GTPase-activating protein GYP7 (GYP7) in Saccharomyces cerevisiae [P48365]

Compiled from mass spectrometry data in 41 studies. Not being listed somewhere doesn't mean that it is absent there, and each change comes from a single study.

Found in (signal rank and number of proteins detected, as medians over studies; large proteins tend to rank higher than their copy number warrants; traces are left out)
meiotic cells  #1200 of 2600 (1 study)
cultured cells  #1900 of 3700 (33 studies, middle half 1400 to 2400)

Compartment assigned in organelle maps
cytosol  yeast cells

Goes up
wild-type Saccharomyces cerevisiae cells grown in SCD medium; tunicamycin (4 h) vs untreated: 12x (n=4)
wild-type Saccharomyces cerevisiae cells grown in SCD medium; tunicamycin (4 h) vs untreated, in rpn4 deletion cells: 6.3x (n=4)
Saccharomyces cerevisiae anchor-away strain cells; 42 °C for 30 min vs 25 °C, Hsf1-depleted Msn2/4-deleted cells: 10x (n=3)
Saccharomyces cerevisiae anchor-away strain cells; Hsf1 depletion with Msn2/Msn4 deletion vs control strain, at 42 °C for 30 min: 9.4x (n=3)
exponentially growing Saccharomyces cerevisiae W303 cells in YEPD medium at 25 °C; ubc4 deletion vs wild type: 1.4x (n=3)
Saccharomyces cerevisiae BY4741 cells; 2 h glycerol at 37°C vs glucose, wild type: 2.2x (n=4)
whole-cell homogenate of Saccharomyces cerevisiae (strain SSY122) cells grown in SCD medium; 8 mM DTT (2 h) vs untreated: quantified only in DTT (n=3)
whole-cell homogenate of Saccharomyces cerevisiae (strain SSY122) cells grown in SCD medium; 2 ug/ml tunicamycin (3 h) vs untreated: quantified only in tunicamycin (n=3)

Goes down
Saccharomyces cerevisiae chemostat cultures at dilution rate 0.2 per hour; nitrogen limitation (C/N 50) vs carbon limitation: 1.5x (n=2)

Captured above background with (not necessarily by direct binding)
anti-HA pull-downs from Saccharomyces cerevisiae cell lysates; HA-PUB1 mutant N pull-down vs background control pull-down: 2.8x (n=5)
anti-ALFA pull-downs from Saccharomyces cerevisiae cells; ALFA-tagged Lcb1 lacking transmembrane helix 1 pull-down vs untagged control pull-down: 2.6x (n=3)
streptavidin pull-downs from biotin-labelled Saccharomyces cerevisiae cells treated with rapamycin (200 ng/ml, 30 min); TurboID-V5-Rts3 vs TurboID-V5-Envy: 2.5x (n=3)